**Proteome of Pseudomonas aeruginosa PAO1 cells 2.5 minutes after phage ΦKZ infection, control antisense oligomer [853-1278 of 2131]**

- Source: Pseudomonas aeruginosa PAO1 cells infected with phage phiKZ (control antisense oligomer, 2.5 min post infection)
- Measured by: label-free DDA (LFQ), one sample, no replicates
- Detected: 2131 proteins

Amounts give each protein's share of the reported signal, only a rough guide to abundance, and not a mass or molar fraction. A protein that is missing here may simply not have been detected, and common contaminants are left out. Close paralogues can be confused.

| Id | Name | Amount (ppm) |
| --- | --- | --- |
| NC_002516.2_prot_NP_253195.1_4506 | ABC transporter ATP-binding protein | 130 |
| argA | N-acetylglutamate synthase | 130 |
| NC_002516.2_prot_NP_253441.1_4756 | hypothetical protein | 130 |
| NC_002516.2_prot_NP_254194.1_5510 | hypothetical protein | 130 |
| NC_004629.1_prot_NP_803846.1_333 |  | 120 |
| NC_002516.2_prot_NP_250345.1_1656 | aminotransferase | 120 |
| NC_002516.2_prot_NP_249199.1_510 | acyl-CoA dehydrogenase | 120 |
| NC_002516.2_prot_NP_252183.1_3492 | electron transport complex subunit G | 120 |
| fimX | protein FimX | 120 |
| selD | selenide, water dikinase | 120 |
| rmlD | dTDP-4-dehydrorhamnose reductase | 120 |
| acnA | aconitate hydratase | 120 |
| trmD | tRNA (guanine-N(1)-)-methyltransferase | 120 |
| wbpM | nucleotide sugar epimerase/dehydratase WbpM | 120 |
| NC_002516.2_prot_NP_254215.1_5531 | hypothetical protein | 120 |
| NC_002516.2_prot_NP_249294.1_605 | ABC transporter ATP-binding protein | 120 |
| NC_002516.2_prot_NP_249593.1_902 | hypothetical protein | 120 |
| NC_002516.2_prot_NP_249185.1_496 | acetyl-CoA carboxylase biotin carboxylase subunit | 120 |
| NC_002516.2_prot_NP_248820.1_131 | 3-oxopropanoate dehydrogenase | 120 |
| lrp | leucine-responsive regulatory protein | 120 |
| rbsK | ribokinase | 120 |
| NC_002516.2_prot_NP_249120.1_430 | hypothetical protein | 120 |
| NC_002516.2_prot_NP_253767.1_5082 | prolyl aminopeptidase | 120 |
| NC_002516.2_prot_NP_252158.1_3467 | hypothetical protein | 120 |
| ddlB | D-alanine--D-alanine ligase | 120 |
| NC_002516.2_prot_NP_249140.1_450 | acyl-CoA thioesterase | 120 |
| NC_002516.2_prot_NP_249700.1_1007 | hypothetical protein | 120 |
| NC_002516.2_prot_NP_250531.1_1844 | hypothetical protein | 120 |
| NC_002516.2_prot_NP_253238.1_4548 | D-amino acid oxidase | 120 |
| NC_004629.1_prot_NP_803743.1_213 |  | 120 |
| aotM | arginine/ornithine ABC transporter permease AotM | 120 |
| spuD | putrescine ABC transporter substrate-binding protein SpuD | 120 |
| NC_002516.2_prot_NP_251728.1_3037 | porin | 120 |
| moaB2 | molybdopterin biosynthesis protein B | 120 |
| mutL | DNA mismatch repair protein | 110 |
| NC_002516.2_prot_NP_253115.1_4426 | phosphoheptose isomerase | 110 |
| maiA | maleylacetoacetate isomerase | 110 |
| NC_002516.2_prot_NP_251243.1_2550 | acyl-CoA thiolase | 110 |
| folC | folylpolyglutamate synthetase | 110 |
| lnt | apolipoprotein N-acyltransferase | 110 |
| pilU | twitching motility protein PilU | 110 |
| NC_002516.2_prot_NP_253904.1_5219 | iron ABC transporter substrate-binding protein | 110 |
| algR | alginate biosynthesis regulatory protein AlgR | 110 |
| fecA | Fe(III) dicitrate transporter FecA | 110 |
| hisI | phosphoribosyl-AMP cyclohydrolase | 110 |
| hfq | RNA-binding protein Hfq | 110 |
| gcvT2 | glycine cleavage system protein T2 | 110 |
| NC_004629.1_prot_NP_803712.1_178 | tail fiber protein | 110 |
| NC_002516.2_prot_NP_251303.1_2611 | recombination factor protein RarA | 110 |
| NC_002516.2_prot_NP_251502.1_2812 | ABC transporter ATP-binding protein | 110 |
| cc4 | cytochrome C4 | 110 |
| glnE | bifunctional glutamine-synthetase adenylyltransferase/deadenyltransferase | 110 |
| capB | major cold shock protein CspA | 110 |
| hemC | porphobilinogen deaminase | 110 |
| NC_002516.2_prot_NP_249646.1_956 | hypothetical protein | 110 |
| braF | ABC transporter ATP-binding protein | 110 |
| NC_002516.2_prot_NP_253178.1_4489 | hypothetical protein | 110 |
| NC_002516.2_prot_NP_252654.1_3966 | transcriptional regulator | 110 |
| NC_002516.2_prot_NP_249279.1_590 | hypothetical protein | 110 |
| ldcA | lysine-specific pyridoxal 5-phosphate-dependent carboxylase LdcA | 110 |
| migA | alpha-1,6-rhamnosyltransferase MigA | 110 |
| metY | O-acetylhomoserine aminocarboxypropyltransferase | 110 |
| ndvB | glycosyl transferase | 110 |
| NC_002516.2_prot_NP_252416.1_3726 | hypothetical protein | 110 |
| NC_002516.2_prot_NP_254030.1_5346 | hypothetical protein | 110 |
| desT | transcriptional regulator | 110 |
| aer | aerotaxis receptor Aer | 110 |
| NC_002516.2_prot_NP_251524.1_2833 | transcriptional regulator | 110 |
| rnc | ribonuclease III | 110 |
| glpK | glycerol kinase | 110 |
| NC_002516.2_prot_NP_251653.1_2962 | hypothetical protein | 110 |
| chiC | chitinase | 110 |
| NC_002516.2_prot_NP_254124.1_5440 | transcriptional regulator | 110 |
| dxr | 1-deoxy-D-xylulose 5-phosphate reductoisomerase | 110 |
| pilY1 | type 4 fimbrial biogenesis protein PilY1 | 110 |
| pdxJ | pyridoxine 5-phosphate synthase | 110 |
| aruG | arginine N-succinyltransferase subunit beta | 110 |
| NC_004629.1_prot_NP_803728.1_195 | internal head protein | 110 |
| NC_002516.2_prot_NP_249436.1_746 | enoyl-CoA hydratase | 110 |
| hisC2 | histidinol-phosphate aminotransferase | 110 |
| NC_002516.2_prot_NP_250524.1_1836 | oxidoreductase | 110 |
| NC_004629.1_prot_NP_803701.1_165 | virion structural protein | 110 |
| amn | AMP nucleosidase | 110 |
| aroP1 | aromatic amino acid transporter AroP | 110 |
| gcvT1 | glycine cleavage system aminomethyltransferase T | 110 |
| NC_002516.2_prot_NP_251153.1_2460 | hypothetical protein | 100 |
| NC_002516.2_prot_NP_253924.1_5239 | 3-octaprenyl-4-hydroxybenzoate carboxy-lyase | 100 |
| leuA | 2-isopropylmalate synthase | 100 |
| NC_002516.2_prot_NP_252156.1_3465 | ATP-dependent RNA helicase | 100 |
| ribC | riboflavin synthase subunit alpha | 100 |
| leuB | 3-isopropylmalate dehydrogenase | 100 |
| NC_002516.2_prot_NP_251721.1_3030 | hypothetical protein | 100 |
| NC_002516.2_prot_NP_253863.1_5177 | ADP-ribose diphosphatase NudE | 100 |
| roxR | DNA-binding response regulator RoxR | 100 |
| fleR | two-component response regulator | 100 |
| glk | glucokinase | 100 |
| fruA | PTS system fructose-specific transporter subunit IIBC | 100 |
| NC_004629.1_prot_NP_803663.1_117 | virion structural protein | 100 |
| pvdA | L-ornithine N5-oxygenase | 100 |
| NC_002516.2_prot_NP_251419.1_2724 | hypothetical protein | 100 |
| NC_002516.2_prot_NP_249705.1_1012 | glycosyl transferase family protein | 100 |
| NC_002516.2_prot_NP_250150.1_1458 | chemotaxis-specific methylesterase | 100 |
| NC_002516.2_prot_NP_253062.1_4373 | hypothetical protein | 100 |
| fruK | 1-phosphofructokinase | 100 |
| mdoH | glucosyltransferase MdoH | 100 |
| mscL | large-conductance mechanosensitive channel | 100 |
| recD | exodeoxyribonuclease V subunit alpha | 100 |
| NC_002516.2_prot_NP_253800.1_5114 | hypothetical protein | 100 |
| NC_002516.2_prot_NP_253759.1_5074 | chemotaxis transducer | 100 |
| NC_002516.2_prot_NP_249659.1_969 | hypothetical protein | 100 |
| NC_002516.2_prot_NP_249862.1_1170 | transglycosylase | 100 |
| ygdP | RNA pyrophosphohydrolase | 100 |
| gcp | tRNA N6-adenosine threonylcarbamoyltransferase | 100 |
| ftsK | DNA translocase FtsK | 100 |
| dbpA | ATP-dependent RNA helicase DbpA | 100 |
| NC_002516.2_prot_NP_253978.1_5294 | choline transporter | 100 |
| minC | septum formation inhibitor | 100 |
| algB | two-component response regulator AlgB | 100 |
| NC_002516.2_prot_NP_253305.1_4615 | oxidoreductase | 100 |
| tpx | 2-Cys peroxiredoxin | 100 |
| NC_002516.2_prot_NP_248790.1_101 | hypothetical protein | 99 |
| NC_002516.2_prot_NP_251778.1_3087 | NAD kinase | 99 |
| NC_002516.2_prot_NP_248787.1_98 | hypothetical protein | 99 |
| tpiA | triosephosphate isomerase | 98 |
| NC_002516.2_prot_NP_251860.1_3167 | N-ethylammeline chlorohydrolase | 98 |
| lptA | lysophosphatidic acid acyltransferase | 98 |
| glpD | glycerol-3-phosphate dehydrogenase | 98 |
| NC_002516.2_prot_NP_251605.1_2914 | hypothetical protein | 98 |
| aruF | arginine N-succinyltransferase subunit alpha | 98 |
| NC_002516.2_prot_NP_252516.1_3827 | hypothetical protein | 98 |
| bkdA2 | 2-oxoisovalerate dehydrogenase subunit beta | 98 |
| NC_002516.2_prot_NP_252804.1_4115 | hypothetical protein | 97 |
| NC_002516.2_prot_NP_253373.1_4685 | hypothetical protein | 97 |
| trpC | indole-3-glycerol phosphate synthase | 97 |
| NC_002516.2_prot_NP_251915.1_3221 | transcriptional regulator | 97 |
| NC_002516.2_prot_NP_252228.1_3536 | ABC transporter ATP-binding protein | 97 |
| greA | transcription elongation factor GreA | 97 |
| waaA | 3-deoxy-D-manno-octulosonic acid transferase | 97 |
| aguB | N-carbamoylputrescine amidohydrolase | 97 |
| NC_002516.2_prot_NP_250108.1_1416 | hypothetical protein | 97 |
| pqsL | monooxygenase | 96 |
| fabD | malonyl CoA-ACP transacylase | 96 |
| cysH | phosphoadenosine phosphosulfate reductase | 96 |
| ppa | inorganic pyrophosphatase | 96 |
| pmrA | two-component regulator system response regulator PmrA | 96 |
| NC_002516.2_prot_NP_251610.1_2919 | chemotaxis transducer | 96 |
| ftsI | penicillin-binding protein 3 | 95 |
| gloA1 | lactoylglutathione lyase | 95 |
| NC_004629.1_prot_NP_803580.1_15 |  | 95 |
| cafA | cytoplasmic axial filament protein | 95 |
| fliF | flagellar MS-ring protein | 95 |
| NC_002516.2_prot_NP_253077.1_4388 | phage exclusion suppressor FxsA | 94 |
| NC_002516.2_prot_NP_251783.1_3092 | hypothetical protein | 94 |
| NC_002516.2_prot_NP_253795.1_5109 | hypothetical protein | 94 |
| aroC | chorismate synthase | 94 |
| mfd | transcription-repair coupling factor | 93 |
| mutM | formamidopyrimidine-DNA glycosylase | 93 |
| pqsB | hypothetical protein | 93 |
| NC_002516.2_prot_NP_254191.1_5507 | D-methionine ABC transporter | 92 |
| NC_002516.2_prot_NP_253463.1_4778 | hypothetical protein | 92 |
| exsD | hypothetical protein | 91 |
| NC_002516.2_prot_NP_249178.1_489 | molybdenum transport regulator | 91 |
| NC_002516.2_prot_NP_250955.1_2267 | gluconate dehydrogenase | 91 |
| ptsP | phosphoenolpyruvate-protein phosphotransferase PtsP | 91 |
| dapA | 4-hydroxy-tetrahydrodipicolinate synthase | 90 |
| NC_002516.2_prot_NP_253685.1_5000 | hypothetical protein | 90 |
| eco | ecotin | 90 |
| NC_002516.2_prot_NP_248855.1_165 | hypothetical protein | 90 |
| NC_002516.2_prot_NP_251483.1_2794 | hypothetical protein | 90 |
| NC_002516.2_prot_NP_250288.1_1598 | hypothetical protein | 90 |
| NC_002516.2_prot_NP_253679.1_4994 | hypothetical protein | 89 |
| fliD | B-type flagellar hook-associated protein | 89 |
| NC_002516.2_prot_NP_251317.1_2625 | high frequency lysogenization protein HflD | 89 |
| NC_002516.2_prot_NP_248763.1_74 | ABC transporter ATP-binding protein | 89 |
| gloA3 | lactoylglutathione lyase | 89 |
| pslD | biofilm formation protein PslD | 89 |
| algU | RNA polymerase sigma factor AlgU | 88 |
| NC_002516.2_prot_NP_253678.1_4993 | hypothetical protein | 88 |
| flhA | flagellar biosynthesis protein FlhA | 88 |
| NC_004629.1_prot_NP_803656.1_110 |  | 87 |
| fimW | cyclic-di-GMP receptor FimW | 87 |
| NC_002516.2_prot_NP_253481.1_4796 | hypothetical protein | 87 |
| NC_002516.2_prot_NP_250481.1_1792 | hypothetical protein | 87 |
| wbpH | glycosyltransferase WbpH | 87 |
| NC_002516.2_prot_NP_249995.1_1303 | oligopeptidase | 87 |
| NC_002516.2_prot_NP_249667.1_977 | 7-cyano-7-deazaguanine synthase | 87 |
| ponA | penicillin-binding protein 1A | 87 |
| pqsA | anthranilate--CoA ligase | 87 |
| NC_002516.2_prot_NP_254189.1_5505 | hypothetical protein | 86 |
| NC_002516.2_prot_NP_252092.1_3399 | hypothetical protein | 86 |
| NC_002516.2_prot_NP_249755.1_1063 | hypothetical protein | 86 |
| NC_002516.2_prot_NP_248707.1_17 | Ribosomal RNA small subunit methyltransferase B | 86 |
| grpE | heat shock protein GrpE | 86 |
| dauA | FAD-dependent catabolic D-arginine dehydrogenase DauA | 86 |
| dnaQ | DNA polymerase III subunit epsilon | 86 |
| NC_002516.2_prot_NP_250221.1_1530 | hypothetical protein | 85 |
| NC_002516.2_prot_NP_251677.1_2986 | lipoprotein-releasing system ABC transporter ATP-binding protein | 85 |
| NC_002516.2_prot_NP_252980.1_4290 | chemotaxis transducer | 85 |
| folP | dihydropteroate synthase | 85 |
| NC_002516.2_prot_NP_250523.1_1835 | protease | 84 |
| glnK | nitrogen regulatory protein P-II 2 | 84 |
| metH | B12-dependent methionine synthase | 84 |
| wspA | chemotaxis transducer | 84 |
| lytB | 4-hydroxy-3-methylbut-2-enyl diphosphate reductase | 84 |
| dctA | C4-dicarboxylate transport protein | 84 |
| secE | preprotein translocase subunit SecE | 83 |
| sspA | stringent starvation protein A | 83 |
| pppA | serine/threonine phosphatase | 83 |
| NC_002516.2_prot_NP_253762.1_5077 | ABC transporter permease | 83 |
| NC_002516.2_prot_NP_250887.1_2200 | hypothetical protein | 83 |
| pstB | phosphate ABC transporter ATP-binding protein | 83 |
| mpl | UDP-N-acetylmuramate:L-alanyl-gamma-D-glutamyl-meso-diaminopimelate ligase | 83 |
| NC_002516.2_prot_NP_251533.1_2842 | aldolase | 83 |
| NC_002516.2_prot_NP_251680.1_2989 | phosphodiesterase | 82 |
| NC_002516.2_prot_NP_253403.1_4717 | aminotransferase | 82 |
| NC_002516.2_prot_NP_250242.1_1551 | ferredoxin | 82 |
| NC_002516.2_prot_NP_249313.1_624 | bacteriophage protein | 82 |
| plsB | glycerol-3-phosphate acyltransferase | 81 |
| liuB | methylcrotonyl-CoA carboxylase subunit beta | 81 |
| mexH | resistance-nodulation-cell division (RND) efflux membrane fusion protein | 81 |
| pilX | type 4 fimbrial biogenesis protein PilX | 81 |
| NC_002516.2_prot_NP_250369.1_1680 | 50S ribosomal protein L3 glutamine methyltransferase | 81 |
| spuB | glutamine synthetase | 81 |
| NC_002516.2_prot_NP_253273.1_4583 | hypothetical protein | 81 |
| opdH | cis-aconitate porin OpdH | 81 |
| NC_002516.2_prot_NP_249233.1_544 | hypothetical protein | 81 |
| slyD | peptidyl-prolyl cis-trans isomerase SlyD | 81 |
| algW | AlgW protein | 81 |
| NC_002516.2_prot_NP_250185.1_1494 | hypothetical protein | 80 |
| rpoZ | DNA-directed RNA polymerase subunit omega | 80 |
| ppkA | serine/threonine protein kinase PpkA | 80 |
| trmA | tRNA (uracil-5-)-methyltransferase | 80 |
| cobH | precorrin-8X methylmutase | 80 |
| dsdA | D-serine dehydratase | 80 |
| NC_002516.2_prot_NP_251987.1_3293 | ATP-dependent helicase | 80 |
| liuD | methylcrotonyl-CoA carboxylase subunit alpha | 79 |
| cycH | cytochrome c-type biogenesis protein CycH | 79 |
| ndh | NADH dehydrogenase | 79 |
| NC_002516.2_prot_NP_252257.1_3565 | oxidoreductase | 79 |
| hisA | 1-(5-phosphoribosyl)-5- | 79 |
| NC_002516.2_prot_NP_253190.1_4501 | ABC transporter | 79 |
| NC_002516.2_prot_NP_251455.1_2765 | hypothetical protein | 78 |
| NC_002516.2_prot_NP_253945.1_5261 | hypothetical protein | 78 |
| NC_002516.2_prot_NP_248772.1_83 | hypothetical protein | 78 |
| spoT | guanosine-3,5-bis(diphosphate) 3-pyrophosphohydrolase | 78 |
| cheZ | protein phosphatase CheZ | 78 |
| NC_002516.2_prot_NP_250299.1_1609 | chemotaxis transducer | 78 |
| NC_004629.1_prot_NP_803723.1_190 | virion structural protein | 77 |
| NC_002516.2_prot_NP_252689.1_4001 | hypothetical protein | 77 |
| dnaG | DNA primase | 77 |
| NC_002516.2_prot_NP_251904.1_3211 | hypothetical protein | 77 |
| lysP | lysine-specific permease | 77 |
| NC_002516.2_prot_NP_253560.1_4876 | heat-shock protein | 77 |
| pilR | two-component response regulator PilR | 77 |
| mmsA | methylmalonate-semialdehyde dehydrogenase | 76 |
| trpD | anthranilate phosphoribosyltransferase | 76 |
| aroP2 | aromatic amino acid transporter AroP | 76 |
| gmd | GDP-mannose 4,6-dehydratase | 76 |
| cysG | siroheme synthase | 76 |
| NC_002516.2_prot_NP_253309.1_4619 | cytochrome C | 76 |
| NC_002516.2_prot_NP_252639.1_3951 | ATP-dependent RNA helicase | 76 |
| NC_002516.2_prot_NP_251247.1_2554 | AMP-binding protein | 76 |
| NC_002516.2_prot_NP_253365.1_4677 | carbonic anhydrase | 76 |
| NC_002516.2_prot_NP_250708.1_2021 | multidrug efflux protein | 75 |
| ubiG | ubiquinone biosynthesis O-methyltransferase | 75 |
| kynA | tryptophan 2,3-dioxygenase | 75 |
| glyA2 | serine hydroxymethyltransferase | 75 |
| NC_002516.2_prot_NP_252661.1_3974 | acyl-CoA dehydrogenase | 75 |
| NC_002516.2_prot_NP_254254.1_5569 | tRNA modification GTPase TrmE | 75 |
| pctA | chemotactic transducer PctA | 75 |
| ftsJ | cell division protein FtsJ | 74 |
| NC_002516.2_prot_NP_249734.1_1041 | hypothetical protein | 74 |
| NC_002516.2_prot_NP_251220.1_2527 | hypothetical protein | 74 |
| NC_002516.2_prot_NP_248773.1_84 | hypothetical protein | 74 |
| NC_002516.2_prot_NP_253538.1_4854 | hypothetical protein | 74 |
| NC_002516.2_prot_NP_252453.1_3764 | membrane-bound lytic murein transglycosylase F | 74 |
| tolA | translocation protein TolA | 74 |
| NC_002516.2_prot_NP_251896.1_3203 | two-component sensor | 73 |
| lasB | elastase LasB | 73 |
| NC_002516.2_prot_NP_253839.1_5153 | ABC transporter ATP-binding protein | 73 |
| fliM | flagellar motor switch protein FliM | 73 |
| NC_002516.2_prot_NP_251521.1_2830 | hypothetical protein | 73 |
| flgH | flagellar basal body L-ring protein | 73 |
| NC_002516.2_prot_NP_249450.1_759 | hypothetical protein | 73 |
| NC_002516.2_prot_NP_249460.1_769 | hypothetical protein | 73 |
| NC_004629.1_prot_NP_803596.1_33 | virion structural protein | 72 |
| osmE | OsmE family transcriptional regulator | 72 |
| NC_002516.2_prot_NP_249287.1_598 | hypothetical protein | 72 |
| NC_002516.2_prot_NP_249355.1_664 | hypothetical protein | 72 |
| NC_002516.2_prot_NP_252537.1_3847 | hypothetical protein | 72 |
| NC_002516.2_prot_NP_253695.1_5010 | hypothetical protein | 72 |
| NC_002516.2_prot_NP_253410.1_4724 | hypothetical protein | 72 |
| NC_002516.2_prot_NP_253135.1_4446 | hypothetical protein | 72 |
| NC_002516.2_prot_NP_253357.1_4669 | molecular chaperone LolB | 72 |
| flgI | flagellar basal body P-ring protein | 72 |
| NC_002516.2_prot_NP_252757.1_4067 | epimerase | 71 |
| NC_002516.2_prot_NP_248778.1_89 | hypothetical protein | 71 |
| NC_002516.2_prot_NP_253932.1_5247 | glutamine amidotransferase | 71 |
| NC_002516.2_prot_NP_250056.1_1364 | siderophore receptor | 71 |
| hitA | ferric iron-binding periplasmic protein HitA | 71 |
| NC_002516.2_prot_NP_251874.1_3181 | HTH-type transcriptional regulator | 71 |
| NC_004629.1_prot_NP_803661.1_115 | internal head protein | 71 |
| NC_002516.2_prot_NP_249582.1_891 | hypothetical protein | 70 |
| NC_002516.2_prot_NP_249137.1_447 | hypothetical protein | 70 |
| NC_002516.2_prot_NP_249164.1_475 | glutathione S-transferase | 70 |
| NC_004629.1_prot_NP_803600.1_40 |  | 70 |
| NC_002516.2_prot_NP_251661.1_2970 | hypothetical protein | 70 |
| gidB | 16S rRNA methyltransferase GidB | 70 |
| gbuA | guanidinobutyrase | 70 |
| NC_002516.2_prot_NP_249484.1_794 | hypothetical protein | 70 |
| NC_002516.2_prot_NP_248927.1_237 | transcriptional regulator | 70 |
| hisF1 | imidazole glycerol phosphate synthase subunit HisF | 70 |
| NC_002516.2_prot_NP_251694.1_3003 | S-methyl-5-thioinosine phosphorylase | 70 |
| NC_002516.2_prot_NP_250501.1_1813 | ABC transporter | 70 |
| NC_002516.2_prot_NP_252229.1_3537 | hypothetical protein | 69 |
| xseA | exodeoxyribonuclease VII large subunit | 69 |
| fha1 | Fha domain-containing protein | 69 |
| NC_002516.2_prot_NP_249962.1_1270 | tonB-dependent receptor | 69 |
| NC_002516.2_prot_NP_251097.1_2407 | adhesion protein | 69 |
| NC_002516.2_prot_NP_251678.1_2987 | hypothetical protein | 69 |
| miaA | tRNA delta(2)-isopentenylpyrophosphate transferase | 69 |
| NC_002516.2_prot_NP_251068.1_2379 | aldehyde dehydrogenase | 69 |
| gltD | glutamate synthase subunit beta | 69 |
| NC_002516.2_prot_NP_251769.1_3078 | hypothetical protein | 69 |
| NC_002516.2_prot_NP_252611.1_3923 | hypothetical protein | 68 |
| NC_002516.2_prot_NP_252612.1_3924 | hypothetical protein | 68 |
| NC_002516.2_prot_NP_251219.1_2526 | hypothetical protein | 68 |
| NC_002516.2_prot_NP_253473.1_4788 | acetyl-CoA acetyltransferase | 68 |
| NC_002516.2_prot_NP_252457.1_3768 | metallo-oxidoreductase | 68 |
| NC_002516.2_prot_NP_253623.1_4938 | 23S rRNA (guanosine(2251)-2-O)-methyltransferase RlmB | 68 |
| NC_002516.2_prot_NP_250217.1_1526 | transcriptional regulator | 68 |
| NC_002516.2_prot_NP_251880.1_3187 | sugar ABC transporter substrate-binding protein | 68 |
| NC_002516.2_prot_NP_250015.1_1323 | hypothetical protein | 68 |
| NC_002516.2_prot_NP_253294.1_4604 | hypothetical protein | 68 |
| tesB | acyl-CoA thioesterase II | 67 |
| NC_002516.2_prot_NP_252223.1_3531 | hypothetical protein | 67 |
| NC_002516.2_prot_NP_251350.1_2658 | hypothetical protein | 67 |
| NC_002516.2_prot_NP_251958.1_3264 | TonB-dependent receptor | 67 |
| lldD | L-lactate dehydrogenase | 67 |
| pvdR | pyoverdine biosynthesis protein PvdR | 67 |
| NC_002516.2_prot_NP_252483.1_3794 | hypothetical protein | 67 |
| NC_002516.2_prot_NP_251957.1_3263 | hypothetical protein | 67 |
| NC_002516.2_prot_NP_253820.1_5134 | hypothetical protein | 66 |
| amiE | acylamide amidohydrolase | 66 |
| NC_002516.2_prot_NP_252715.1_4027 | acetyltransferase | 66 |
| NC_002516.2_prot_NP_252852.1_4163 | amidase | 66 |
| NC_002516.2_prot_NP_253306.1_4616 | C4-dicarboxylate-binding protein | 66 |
| arcC | carbamate kinase | 66 |
| NC_002516.2_prot_NP_252437.1_3748 | hypothetical protein | 66 |
| NC_002516.2_prot_NP_249232.1_543 | hypothetical protein | 66 |
| apt | adenine phosphoribosyltransferase | 66 |
| NC_002516.2_prot_NP_251771.1_3080 | hypothetical protein | 66 |
| ampDh2 | protein AmpDh2 | 66 |
| waaF | heptosyltransferase II | 65 |
| NC_002516.2_prot_NP_251561.1_2870 | hypothetical protein | 65 |
| pdxB | erythronate-4-phosphate dehydrogenase | 65 |
| NC_002516.2_prot_NP_251265.1_2573 | hypothetical protein | 65 |
| xenB | xenobiotic reductase | 65 |
| NC_002516.2_prot_NP_251601.1_2910 | TonB-dependent receptor | 65 |
| omlA | outer membrane lipoprotein OmlA | 65 |
| himA | integration host factor subunit alpha | 65 |
| NC_002516.2_prot_NP_253636.1_4951 | hypothetical protein | 65 |
| ubiB | ubiquinone biosynthetic protein UbiB | 65 |
| NC_002516.2_prot_NP_253272.1_4582 | hypothetical protein | 64 |
| NC_002516.2_prot_NP_249083.1_393 | hypothetical protein | 64 |
| NC_002516.2_prot_NP_253908.1_5223 | 2-octaprenyl-3-methyl-6-methoxy-1,4-benzoquinol hydroxylase | 64 |
| NC_002516.2_prot_NP_251774.1_3083 | hypothetical protein | 64 |
| NC_002516.2_prot_NP_250730.1_2043 | glutamine synthetase | 64 |
| uvrB | excinuclease ABC subunit B | 64 |
| moeA2 | molybdenum cofactor biosynthesis protein A | 64 |
| ygcA | 23S rRNA (uracil(1939)-C(5))-methyltransferase RlmD | 64 |
| NC_002516.2_prot_NP_253561.1_4877 | hypothetical protein | 64 |
| NC_002516.2_prot_NP_249653.1_963 | DNA-binding stress protein | 64 |
| aruE | succinylglutamate desuccinylase | 63 |
| nagZ | beta-hexosaminidase | 63 |
| pta | phosphate acetyltransferase | 63 |
| NC_002516.2_prot_NP_253882.1_5197 | heat shock protein | 63 |
| fliA | flagellar biosynthesis sigma factor FliA | 63 |
| NC_002516.2_prot_NP_254205.1_5521 | potassium efflux transporter | 63 |
| yfiB | hypothetical protein | 63 |
| fimU | type 4 fimbrial biogenesis protein FimU | 63 |
| NC_002516.2_prot_NP_251140.1_2450 | hypothetical protein | 63 |
| NC_002516.2_prot_NP_252487.1_3798 | aminotransferase | 62 |
| mexD | resistance-nodulation-cell division (RND) multidrug efflux transporter MexD | 62 |
| kdpD | two-component sensor KdpD | 62 |
| NC_002516.2_prot_NP_249848.1_1156 | two-component response regulator | 62 |
| NC_002516.2_prot_NP_253475.1_4790 | transcriptional regulator | 62 |
| NC_002516.2_prot_NP_254101.1_5417 | hypothetical protein | 62 |
| kefB | glutathione-regulated potassium-efflux system protein KefB | 62 |
| NC_002516.2_prot_NP_252623.1_3935 | hypothetical protein | 62 |
| NC_002516.2_prot_NP_252527.1_3838 | ABC transporter ATP-binding protein | 61 |
| NC_002516.2_prot_NP_253996.1_5312 | oxidoreductase | 61 |
| NC_002516.2_prot_NP_249747.1_1055 | monovalent cation/H+ antiporter subunit D | 61 |
| NC_002516.2_prot_NP_251710.1_3019 | lytic transglycosylase | 61 |
| NC_002516.2_prot_NP_254193.1_5509 | hypothetical protein | 61 |
| dipZ | thiol:disulfide interchange protein | 61 |
| NC_002516.2_prot_NP_252681.1_3993 | hypothetical protein | 61 |
| NC_004629.1_prot_NP_803705.1_169 |  | 61 |
| gntR | GntR family transcriptional regulator | 61 |
| minE | cell division topological specificity factor MinE | 61 |
| NC_002516.2_prot_NP_252718.1_4030 | hypothetical protein | 60 |
| NC_002516.2_prot_NP_250031.1_1339 | amino acid ABC transporter permease | 60 |
| NC_002516.2_prot_NP_252868.1_4179 | porin | 60 |
| NC_004629.1_prot_NP_803869.1_366 | virion structural protein | 60 |
| NC_004629.1_prot_NP_803697.1_161 | tail protein | 60 |
| gltB | glutamate synthase subunit alpha | 60 |
| NC_002516.2_prot_NP_254179.1_5495 | ribosome biogenesis GTP-binding protein YsxC | 60 |
| NC_002516.2_prot_NP_251676.1_2985 | hypothetical protein | 60 |
| NC_002516.2_prot_NP_253693.1_5008 | hypothetical protein | 60 |
| phnA | anthranilate synthase component I | 60 |
| NC_002516.2_prot_NP_252597.1_3909 | hypothetical protein | 60 |
| NC_002516.2_prot_NP_249644.1_954 | thioredoxin | 60 |
| NC_004629.1_prot_NP_803671.1_126 |  | 59 |
| trpG | anthranilate synthase component II | 59 |
| NC_002516.2_prot_NP_250048.1_1356 | hypothetical protein | 59 |
| NC_002516.2_prot_NP_254026.1_5342 | hypothetical protein | 59 |
| NC_002516.2_prot_NP_251181.1_2488 | oxidoreductase | 59 |
| secG | preprotein translocase subunit SecG | 59 |
| NC_002516.2_prot_NP_248976.1_285 | hypothetical protein | 58 |
| NC_002516.2_prot_NP_252614.1_3926 | acyl-CoA thiolase | 58 |
| liuC | gamma-carboxygeranoyl-CoA hydratase | 58 |
| NC_002516.2_prot_NP_250942.1_2254 | AGCS sodium/alanine/glycine symporter | 58 |
| NC_002516.2_prot_NP_252386.1_3695 | hypothetical protein | 58 |
| ribF | bifunctional riboflavin kinase/FMN adenylyltransferase | 58 |
| sbcB | exonuclease I | 58 |
| flgE | flagellar hook protein FlgE | 58 |